hbaa1, Hemoglobin subunit alpha, Danio rerio [Q90487]

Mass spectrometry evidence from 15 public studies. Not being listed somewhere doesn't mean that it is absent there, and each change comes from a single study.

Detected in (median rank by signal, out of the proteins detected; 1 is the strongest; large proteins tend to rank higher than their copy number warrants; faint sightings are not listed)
- eye: rank 3 of 1700 (2 studies, 1 to 5)
- medulla oblongata: rank 2 of 580 (1 study)
- heart: rank 3 of 1200 (1 study)
- tectum and habenula: rank 3 of 720 (1 study)
- telencephalon: rank 4 of 700 (1 study)
- gut: rank 6 of 480 (1 study)
- heart ventricle: rank 7 of 440 (1 study)
- brain: rank 11 of 800 (1 study)
- retina: rank 18 of 1300 (1 study)
- heart atrium: rank 15 of 830 (1 study)
- liver: rank 49 of 3000 (2 studies, 1 to 97)
- atrium: rank 95 of 5300 (1 study)
- gastrointestinal tract: rank 110 of 1700 (1 study)
- ventricle: rank 230 of 5000 (1 study)
- testis: rank 110 of 1100 (1 study)
- sperm: rank 990 of 4700 (1 study)

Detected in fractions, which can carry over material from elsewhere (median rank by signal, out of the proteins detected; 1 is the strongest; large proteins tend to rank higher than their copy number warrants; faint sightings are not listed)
- heart ventricle, half-decellularized extracellular matrix: rank 46 of 370 (1 study)
- heart ventricle, decellularized extracellular matrix: rank 62 of 360 (1 study)
- skeletal muscle, mitochondria: rank 300 of 1100 (1 study)

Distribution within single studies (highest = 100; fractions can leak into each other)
- fractions of heart ventricle: whole 100, half-decellularized extracellular matrix 13, decellularized extracellular matrix 9